Rhodotorula toruloides RHTO_07202 – Inosine triphosphate pyrophosphatase [M7XTB2]

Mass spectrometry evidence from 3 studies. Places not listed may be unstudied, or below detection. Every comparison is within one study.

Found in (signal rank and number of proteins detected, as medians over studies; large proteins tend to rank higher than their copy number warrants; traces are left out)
- cultured cells  no. 440 of 2800 (3 studies, 400 to 830)

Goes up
- Rhodotorula toruloides CCT 7815 cells grown in batch bioreactors in chemically defined mineral medium | xylose vs glucose as carbon source, exponential phase | 4.2x (n=2)

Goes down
- Rhodotorula toruloides cells grown on xylose in batch bioreactors | 120 h stationary phase vs 48 h exponential phase | 2.2x (n=3)
- Rhodotorula toruloides cells grown on xylose in batch bioreactors | 168 h late stationary phase vs 48 h exponential phase | 2.8x (n=3)